Rattus norvegicus Centrosomal protein 135 (Cep135)

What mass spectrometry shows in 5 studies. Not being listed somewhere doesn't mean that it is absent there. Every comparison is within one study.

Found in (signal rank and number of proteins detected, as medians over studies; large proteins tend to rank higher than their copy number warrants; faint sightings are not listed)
glomerulus  rank 2800 of 6200 (1 study)
heart  rank 3200 of 6700 (1 study)
frontal cortex  rank 4100 of 6700 (1 study)
heart primordium  rank 4500 of 7200 (1 study)
primitive heart tube  rank 4700 of 7100 (1 study)

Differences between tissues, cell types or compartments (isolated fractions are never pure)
nucleus vs total lysate — Rattus norvegicus INS-1E cells — 5-fold higher (n=3)
tubules vs glomeruli, after ex vivo perifusion — Rattus norvegicus — 19-fold lower (n=3)